# Oryza sativa Cht1 (Chitinase 1) [Q42993]

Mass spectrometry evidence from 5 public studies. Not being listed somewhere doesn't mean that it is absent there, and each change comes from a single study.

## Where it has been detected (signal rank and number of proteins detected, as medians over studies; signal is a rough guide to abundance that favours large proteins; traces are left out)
- seedling	no. 990 of 4200 (1 study)
- shoot	no. 1200 of 4300 (1 study)
- leaf (Oryza sativa with Magnaporthe oryzae)	no. 790 of 1600 (1 study)
- shoot (Oryza sativa with Rhizoctonia solani)	no. 1400 of 4300 (1 study)
- leaf	no. 2100 of 7700 (2 studies, 1200 to 2900)
- seed	no. 3300 of 6000 (1 study)